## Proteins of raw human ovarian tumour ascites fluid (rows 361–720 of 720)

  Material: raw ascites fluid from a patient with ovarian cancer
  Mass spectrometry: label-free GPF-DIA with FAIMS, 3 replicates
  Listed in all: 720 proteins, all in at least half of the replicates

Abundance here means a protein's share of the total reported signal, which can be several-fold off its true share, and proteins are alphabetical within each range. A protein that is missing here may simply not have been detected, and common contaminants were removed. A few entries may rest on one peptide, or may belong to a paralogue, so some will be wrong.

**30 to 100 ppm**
Gene,Accession,Protein
ABI3BP,Q7Z7G0,Target of Nesh-SH3
AEBP1,Q8IUX7,Adipocyte enhancer-binding protein 1
ALDH1A1,P00352,Aldehyde dehydrogenase 1A1
AOC3,Q16853,Amine oxidase [copper-containing] 3
B4GALT1,P15291,"Beta-1,4-galactosyltransferase 1"
CCL14,Q16627,C-C motif chemokine 14
CD163,Q86VB7,Scavenger receptor cysteine-rich type 1 protein M130
CDH6,P55285,Cadherin-6
CFHR5,Q9BXR6,Complement factor H-related protein 5
CHL1,O00533,Neural cell adhesion molecule L1-like protein
CILP,O75339,Cartilage intermediate layer protein 1
CLIC1,O00299,Chloride intracellular channel protein 1
CLSTN1,O94985,Calsyntenin-1
COL12A1,Q99715,Collagen alpha-1(XII) chain
COL5A2,P05997,Collagen alpha-2(V) chain
COMP,P49747,Cartilage oligomeric matrix protein
COTL1,Q14019,Coactosin-like protein
CPA4,Q9UI42,Carboxypeptidase A4
CRTAC1,Q9NQ79,Cartilage acidic protein 1
CRYZ,Q08257,Quinone oxidoreductase
CSTB,P04080,Cystatin-B
CTSG,P08311,Cathepsin G
DBH,P09172,Dopamine beta-hydroxylase
DCN,P07585,Decorin
EEF2,P13639,Elongation factor 2
EIF4A1,P60842,Eukaryotic initiation factor 4A-I
F5,P12259,Coagulation factor V
F7,P08709,Coagulation factor VII
FABP4,P15090,"Fatty acid-binding protein, adipocyte"
FCGR2A,P12318,Low affinity immunoglobulin gamma Fc region receptor II-a
FCGR3A,P08637,Low affinity immunoglobulin gamma Fc region receptor III-A
FLNA,P21333,Filamin-A
FMOD,Q06828,Fibromodulin
GDI2,P50395,Rab GDP dissociation inhibitor beta
GLIPR2,Q9H4G4,Golgi-associated plant pathogenesis-related protein 1
GLO1,Q04760,Lactoylglutathione lyase
GNPTG,Q9UJJ9,N-acetylglucosamine-1-phosphotransferase subunit gamma
HNRNPA1,P09651,Heterogeneous nuclear ribonucleoprotein A1
HSP90AB1,P08238,Heat shock protein HSP 90-beta
HSP90B1,P14625,Endoplasmin
ICOSLG,O75144,ICOS ligand
IGFBP4,P22692,Insulin-like growth factor-binding protein 4
IGFBP7,Q16270,Insulin-like growth factor-binding protein 7
IGHE,P01854,Immunoglobulin heavy constant epsilon
IGHV2-70,P01814,Immunoglobulin heavy variable 2-70
IGHV3-20,A0A0C4DH32,Immunoglobulin heavy variable 3-20
IGKV2-40/IGKV2D-40,A0A087WW87,Immunoglobulin kappa variable 2-40
IL1RAP,Q9NPH3,Interleukin-1 receptor accessory protein
IQGAP1,P46940,Ras GTPase-activating-like protein IQGAP1
KRT18,P05783,"Keratin, type I cytoskeletal 18"
LAMA2,P24043,Laminin subunit alpha-2
LAMB1,P07942,Laminin subunit beta-1
LAMP2,P13473,Lysosome-associated membrane glycoprotein 2
LILRA3,Q8N6C8,Leukocyte immunoglobulin-like receptor subfamily A member 3
LOX,P28300,Protein-lysine 6-oxidase
LTA4H,P09960,Leukotriene A-4 hydrolase
MBL2,P11226,Mannose-binding protein C
MDH1,P40925,"Malate dehydrogenase, cytoplasmic"
MGAT1,P26572,"Alpha-1,3-mannosyl-glycoprotein 2-beta-N-acetylglucosaminyltransferase"
MIF,P14174,Macrophage migration inhibitory factor
MMP14,P50281,Matrix metalloproteinase-14
MSN,P26038,Moesin
MST1,P26927,Hepatocyte growth factor-like protein
MUC16,Q8WXI7,Mucin-16
NCAM1,P13591,Neural cell adhesion molecule 1
NID2,Q14112,Nidogen-2
NME2,P22392,Nucleoside diphosphate kinase B
NPTX2,P47972,Neuronal pentraxin-2
NRP1,O14786,Neuropilin-1
OAF,Q86UD1,Out at first protein homolog
OLFML3,Q9NRN5,Olfactomedin-like protein 3
P4HB,P07237,Protein disulfide-isomerase
PARK7,Q99497,Parkinson disease protein 7
PCYOX1,Q9UHG3,Prenylcysteine oxidase 1
PEPD,P12955,Xaa-Pro dipeptidase
PGAM1,P18669,Phosphoglycerate mutase 1
PGD,P52209,"6-phosphogluconate dehydrogenase, decarboxylating"
PIBF1,Q8WXW3,Progesterone-induced-blocking factor 1
PLS1,Q14651,Plastin-1
PODXL,O00592,Podocalyxin
PRDX1,Q06830,Peroxiredoxin-1
PRDX2,P32119,Peroxiredoxin-2
PROC,P04070,Vitamin K-dependent protein C
PROCR,Q9UNN8,Endothelial protein C receptor
PRTN3,P24158,Myeloblastin
PSMA7,O14818,Proteasome subunit alpha type-7
PSMB2,P49721,Proteasome subunit beta type-2
PSME1,Q06323,Proteasome activator complex subunit 1
PTK7,Q13308,Inactive tyrosine-protein kinase 7
PTPRG,P23470,Receptor-type tyrosine-protein phosphatase gamma
PTPRS,Q13332,Receptor-type tyrosine-protein phosphatase S
PVR,P15151,Poliovirus receptor
RAB11B,Q15907,Ras-related protein Rab-11B
RAP1B,P61224,Ras-related protein Rap-1b
S100A11,P31949,Protein S100-A11
S100P,P25815,Protein S100-P
SH3BGRL3,Q9H299,SH3 domain-binding glutamic acid-rich-like protein 3
SPARC,P09486,SPARC
TALDO1,P37837,Transaldolase
TKT,P29401,Transketolase
TLN1,Q9Y490,Talin-1
TNC,P24821,Tenascin
TPM2,P07951,Tropomyosin beta chain
TXN,P10599,Thioredoxin
VASP,P50552,Vasodilator-stimulated phosphoprotein
VCL,P18206,Vinculin
XYLT1,Q86Y38,Xylosyltransferase 1
YWHAB,P31946,14-3-3 protein beta/alpha
YWHAG,P61981,14-3-3 protein gamma

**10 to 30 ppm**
Gene,Accession,Name
ACTR3,P61158,Actin-related protein 3
ADAMTSL4,Q6UY14,ADAMTS-like protein 4
ADGRE5,P48960,Adhesion G protein-coupled receptor E5
ADGRG6,Q86SQ4,Adhesion G-protein coupled receptor G6
AGO3,Q9H9G7,Protein argonaute-3
AHCY,P23526,Adenosylhomocysteinase
AHNAK,Q09666,Neuroblast differentiation-associated protein AHNAK
ALCAM,Q13740,CD166 antigen
ALDH1A2,O94788,Retinal dehydrogenase 2
ANPEP,P15144,Aminopeptidase N
ANXA1,P04083,Annexin A1
ANXA5,P08758,Annexin A5
ARHGDIB,P52566,Rho GDP-dissociation inhibitor 2
ARPC3,O15145,Actin-related protein 2/3 complex subunit 3
ARPC4,P59998,Actin-related protein 2/3 complex subunit 4
ARPC5,O15511,Actin-related protein 2/3 complex subunit 5
B3GNT2,Q9NY97,"N-acetyllactosaminide beta-1,3-N-acetylglucosaminyltransferase 2"
BLVRB,P30043,Flavin reductase (NADPH)
BST1,Q10588,ADP-ribosyl cyclase/cyclic ADP-ribose hydrolase 2
CA1,P00915,Carbonic anhydrase 1
CACNA2D1,P54289,Voltage-dependent calcium channel subunit alpha-2/delta-1
CALR,P27797,Calreticulin
CAP1,Q01518,Adenylyl cyclase-associated protein 1
CAPN1,P07384,Calpain-1 catalytic subunit
CAPN2,P17655,Calpain-2 catalytic subunit
CAPZA1,P52907,F-actin-capping protein subunit alpha-1
CAPZB,P47756,F-actin-capping protein subunit beta
CAT,P04040,Catalase
CCDC80,Q76M96,Coiled-coil domain-containing protein 80
CD109,Q6YHK3,CD109 antigen
CD93,Q9NPY3,Complement component C1q receptor
CDH1,P12830,Cadherin-1
CDH11,P55287,Cadherin-11
CDH3,P22223,Cadherin-3
CFL1,P23528,Cofilin-1
CLIC4,Q9Y696,Chloride intracellular channel protein 4
CLTC,Q00610,Clathrin heavy chain 1
CNTN1,Q12860,Contactin-1
COL14A1,Q05707,Collagen alpha-1(XIV) chain
COL15A1,P39059,Collagen alpha-1(XV) chain
COL6A2,P12110,Collagen alpha-2(VI) chain
CORO1A,P31146,Coronin-1A
CPQ,Q9Y646,Carboxypeptidase Q
CTBS,Q01459,Di-N-acetylchitobiase
CTSZ,Q9UBR2,Cathepsin Z
DKK3,Q9UBP4,Dickkopf-related protein 3
DMKN,Q6E0U4,Dermokine
DPT,Q07507,Dermatopontin
EEF1G,P26641,Elongation factor 1-gamma
EIF5A,P63241,Eukaryotic translation initiation factor 5A-1
ELANE,P08246,Neutrophil elastase
EMILIN2,Q9BXX0,EMILIN-2
EXTL2,Q9UBQ6,Exostosin-like 2
FABP5,Q01469,Fatty acid-binding protein 5
FAH,P16930,Fumarylacetoacetase
FBLN2,P98095,Fibulin-2
FBLN5,Q9UBX5,Fibulin-5
FBN1,P35555,Fibrillin-1
FCGR3B,O75015,Low affinity immunoglobulin gamma Fc region receptor III-B
FNDC1,Q4ZHG4,Fibronectin type III domain-containing protein 1
FSCN1,Q16658,Fascin
FTL,P02792,Ferritin light chain
FUCA1,P04066,Tissue alpha-L-fucosidase
GANAB,Q14697,Neutral alpha-glucosidase AB
GOLM1,Q8NBJ4,Golgi membrane protein 1
GOT1,P17174,"Aspartate aminotransferase, cytoplasmic"
GSR,P00390,"Glutathione reductase, mitochondrial"
GSS,P48637,Glutathione synthetase
GSTO1,P78417,Glutathione S-transferase omega-1
H6PD,O95479,GDH/6PGL endoplasmic bifunctional protein
HBG1/HBG2,P69891,Hemoglobin subunit gamma-1
HEXB,P07686,Beta-hexosaminidase subunit beta
HLA-A,P04439,"HLA class I histocompatibility antigen, A alpha chain"
HNRNPC,P07910,Heterogeneous nuclear ribonucleoproteins C1/C2
HNRNPD,Q14103,Heterogeneous nuclear ribonucleoprotein D0
HNRNPU,Q00839,Heterogeneous nuclear ribonucleoprotein U
HPCAL1,P37235,Hippocalcin-like protein 1
HSPA1A/HSPA1B,P0DMV8,Heat shock 70 kDa protein 1A
HSPA6,P17066,Heat shock 70 kDa protein 6
IGHV1-45,A0A0A0MS14,Immunoglobulin heavy variable 1-45
IGHV3-35,A0A0C4DH35,Probable non-functional immunoglobulin heavy variable 3-35
IGHV4-38-2,P0DP08,Immunoglobulin heavy variable 4-38-2
IGHV4-4,A0A075B6R2,Immunoglobulin heavy variable 4-4
IGKV1D-16,P01601,Immunoglobulin kappa variable 1D-16
IGLV2-18,A0A075B6J9,Immunoglobulin lambda variable 2-18
IGLV3-1,P01715,Immunoglobulin lambda variable 3-1
IGLV5-37,A0A075B6J1,Immunoglobulin lambda variable 5-37
IL6ST,P40189,Interleukin-6 receptor subunit beta
ILF2,Q12905,Interleukin enhancer-binding factor 2
ISLR,O14498,Immunoglobulin superfamily containing leucine-rich repeat protein
ITLN1,Q8WWA0,Intelectin-1
KRT7,P08729,"Keratin, type II cytoskeletal 7"
LAMA4,Q16363,Laminin subunit alpha-4
LAMC1,P11047,Laminin subunit gamma-1
LAMP1,P11279,Lysosome-associated membrane glycoprotein 1
LAP3,P28838,Cytosol aminopeptidase
LMNA,P02545,Prelamin-A/C
LRP1,Q07954,Prolow-density lipoprotein receptor-related protein 1
LRRN4,Q8WUT4,Leucine-rich repeat neuronal protein 4
LTBP2,Q14767,Latent-transforming growth factor beta-binding protein 2
MCAM,P43121,Cell surface glycoprotein MUC18
MENT,Q9BUN1,Protein MENT
MFAP4,P55083,Microfibril-associated glycoprotein 4
MMP19,Q99542,Matrix metalloproteinase-19
MMRN2,Q9H8L6,Multimerin-2
MRC1,P22897,Macrophage mannose receptor 1
MXRA8,Q9BRK3,Matrix remodeling-associated protein 8
MYH9,P35579,Myosin-9
MYL6,P60660,Myosin light polypeptide 6
NBL1,P41271,Neuroblastoma suppressor of tumorigenicity 1
NCL,P19338,Nucleolin
NHERF1,O14745,Na(+)/H(+) exchange regulatory cofactor NHE-RF1
NIF3L1,Q9GZT8,NIF3-like protein 1
NRCAM,Q92823,Neuronal cell adhesion molecule
NUTF2,P61970,Nuclear transport factor 2
OMD,Q99983,Osteomodulin
OSCAR,Q8IYS5,Osteoclast-associated immunoglobulin-like receptor
PAM,P19021,Peptidyl-glycine alpha-amidating monooxygenase
PDIA4,P13667,Protein disulfide-isomerase A4
PDIA6,Q15084,Protein disulfide-isomerase A6
PEBP1,P30086,Phosphatidylethanolamine-binding protein 1
PHGDH,O43175,D-3-phosphoglycerate dehydrogenase
PLCH1,Q4KWH8,"1-phosphatidylinositol 4,5-bisphosphate phosphodiesterase eta-1"
PLOD1,Q02809,"Procollagen-lysine,2-oxoglutarate 5-dioxygenase 1"
PPIB,P23284,Peptidyl-prolyl cis-trans isomerase B
PRCP,P42785,Lysosomal Pro-X carboxypeptidase
PRKCSH,P14314,Glucosidase 2 subunit beta
PRSS8,Q16651,Prostasin
PSMA1,P25786,Proteasome subunit alpha type-1
PSMA3,P25788,Proteasome subunit alpha type-3
PSMA4,P25789,Proteasome subunit alpha type-4
PSMA5,P28066,Proteasome subunit alpha type-5
PSMA6,P60900,Proteasome subunit alpha type-6
PSMB1,P20618,Proteasome subunit beta type-1
PSMB10,P40306,Proteasome subunit beta type-10
PSMB3,P49720,Proteasome subunit beta type-3
PSMB4,P28070,Proteasome subunit beta type-4
PSMB6,P28072,Proteasome subunit beta type-6
PSMB7,Q99436,Proteasome subunit beta type-7
PSME2,Q9UL46,Proteasome activator complex subunit 2
PTMS,P20962,Parathymosin
PTX3,P26022,Pentraxin-related protein PTX3
RAB8A,P61006,Ras-related protein Rab-8A
RARRES1,P49788,Retinoic acid receptor responder protein 1
RARRES2,Q99969,Retinoic acid receptor responder protein 2
ROBO4,Q8WZ75,Roundabout homolog 4
RPLP0,P05388,Large ribosomal subunit protein uL10
RPSA,P08865,Small ribosomal subunit protein uS2
SAE1,Q9UBE0,SUMO-activating enzyme subunit 1
SEMA4B,Q9NPR2,Semaphorin-4B
SERPINB6,P35237,Serpin B6
SERPINE2,P07093,Glia-derived nexin
SLC3A2,P08195,Amino acid transporter heavy chain SLC3A2
SPON1,Q9HCB6,Spondin-1
SPTAN1,Q13813,"Spectrin alpha chain, non-erythrocytic 1"
TAGLN,Q01995,Transgelin
TAGLN2,P37802,Transgelin-2
THBS3,P49746,Thrombospondin-3
THY1,P04216,Thy-1 membrane glycoprotein
TMSB4X,P62328,Thymosin beta-4
TPM4,P67936,Tropomyosin alpha-4 chain
TYMP,P19971,Thymidine phosphorylase
UBA1,P22314,Ubiquitin-like modifier-activating enzyme 1
UBR4,Q5T4S7,E3 ubiquitin-protein ligase UBR4
UGP2,Q16851,UTP--glucose-1-phosphate uridylyltransferase
WDR1,O75083,WD repeat-containing protein 1
YWHAE,P62258,14-3-3 protein epsilon

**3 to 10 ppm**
Gene,Accession,Description
ALPL,P05186,"Alkaline phosphatase, tissue-nonspecific isozyme"
ANGPTL4,Q9BY76,Angiopoietin-related protein 4
ARMC9,Q7Z3E5,LisH domain-containing protein ARMC9
ARPC1B,O15143,Actin-related protein 2/3 complex subunit 1B
ATF6B,Q99941,Cyclic AMP-dependent transcription factor ATF-6 beta
BCAM,P50895,Basal cell adhesion molecule
BMP1,P13497,Bone morphogenetic protein 1
BPIFB1,Q8TDL5,BPI fold-containing family B member 1
BTF3L4,Q96K17,Transcription factor BTF3 homolog 4
CA2,P00918,Carbonic anhydrase 2
CAND1,Q86VP6,Cullin-associated NEDD8-dissociated protein 1
CAPG,P40121,Macrophage-capping protein
CAPNS1,P04632,Calpain small subunit 1
CBR1,P16152,Carbonyl reductase [NADPH] 1
CDH13,P55290,Cadherin-13
CEMIP,Q8WUJ3,Cell migration-inducing and hyaluronan-binding protein
CKB,P12277,Creatine kinase B-type
CLEC4M/CD209,Q9H2X3,C-type lectin domain family 4 member M
CPNE1,Q99829,Copine-1
CPXM1,Q96SM3,Probable carboxypeptidase X1
CST4,P01036,Cystatin-S
CTSC,P53634,Dipeptidyl peptidase 1
CTSS,P25774,Cathepsin S
DLST,P36957,"Dihydrolipoyllysine-residue succinyltransferase component of 2-oxoglutarate dehydrogenase complex, mitochondrial"
DPP4,P27487,Dipeptidyl peptidase 4
DPYSL3,Q14195,Dihydropyrimidinase-related protein 3
EEF1A2,Q05639,Elongation factor 1-alpha 2
EEF1D,P29692,Elongation factor 1-delta
ERAP1,Q9NZ08,Endoplasmic reticulum aminopeptidase 1
FAM20C,Q8IXL6,Extracellular serine/threonine protein kinase FAM20C
FAM3C,Q92520,Protein FAM3C
FBP1,P09467,"Fructose-1,6-bisphosphatase 1"
FCN1,O00602,Ficolin-1
FKBP4,Q02790,Peptidyl-prolyl cis-trans isomerase FKBP4
FUCA2,Q9BTY2,Plasma alpha-L-fucosidase
GALNT2,Q10471,Polypeptide N-acetylgalactosaminyltransferase 2
GM2A,P17900,Ganglioside GM2 activator
GNAI2,P04899,Guanine nucleotide-binding protein G(i) subunit alpha-2
GNB1,P62873,Guanine nucleotide-binding protein G(I)/G(S)/G(T) subunit beta-1
GPC1,P35052,Glypican-1
GSTM3,P21266,Glutathione S-transferase Mu 3
H2AC1,Q96QV6,Histone H2A type 1-A
HMCN1,Q96RW7,Hemicentin-1
HYAL1,Q12794,Hyaluronidase-1
ICAM3,P32942,Intercellular adhesion molecule 3
IGHV3-9,P01782,Immunoglobulin heavy variable 3-9
IGLV4-60,A0A075B6I1,Immunoglobulin lambda variable 4-60
ITGB1,P05556,Integrin beta-1
KCTD12,Q96CX2,BTB/POZ domain-containing protein KCTD12
KIT,P10721,Mast/stem cell growth factor receptor Kit
KRAS,P01116,GTPase KRas
LGALS3,P17931,Galectin-3
LTBP1,Q14766,Latent-transforming growth factor beta-binding protein 1
LXN,Q9BS40,Latexin
NEO1,Q92859,Neogenin
NFYC,Q13952,Nuclear transcription factor Y subunit gamma
NID1,P14543,Nidogen-1
NPEPPS,P55786,Puromycin-sensitive aminopeptidase
OLFML2B,Q68BL8,Olfactomedin-like protein 2B
PCBP1,Q15365,Poly(rC)-binding protein 1
PGLS,O95336,6-phosphogluconolactonase
PLA2G7,Q13093,Platelet-activating factor acetylhydrolase
PLIN3,O60664,Perilipin-3
PRDX5,P30044,"Peroxiredoxin-5, mitochondrial"
PSAT1,Q9Y617,Phosphoserine aminotransferase
PXDN,Q92626,Peroxidasin homolog
RAB7A,P51149,Ras-related protein Rab-7a
RACK1,P63244,Small ribosomal subunit protein RACK1
RNH1,P13489,Ribonuclease inhibitor
RPL8,P62917,Large ribosomal subunit protein uL2
RPS18,P62269,Small ribosomal subunit protein uS13
RPS3,P23396,Small ribosomal subunit protein uS3
RPS9,P46781,Small ribosomal subunit protein uS4
S100A10,P60903,Protein S100-A10
SELENBP1,Q13228,Methanethiol oxidase
SSC5D,A1L4H1,Soluble scavenger receptor cysteine-rich domain-containing protein SSC5D
TARS1,P26639,"Threonine--tRNA ligase 1, cytoplasmic"
TBCA,O75347,Tubulin-specific chaperone A
TMEM132A,Q24JP5,Transmembrane protein 132A

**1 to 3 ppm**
Gene,Protein id,Protein name
ANP32B,Q92688,Acidic leucine-rich nuclear phosphoprotein 32 family member B
ASGR2,P07307,Asialoglycoprotein receptor 2
HNRNPAB,Q99729,Heterogeneous nuclear ribonucleoprotein A/B
PSMB9,P28065,Proteasome subunit beta type-9
TUBA4A,P68366,Tubulin alpha-4A chain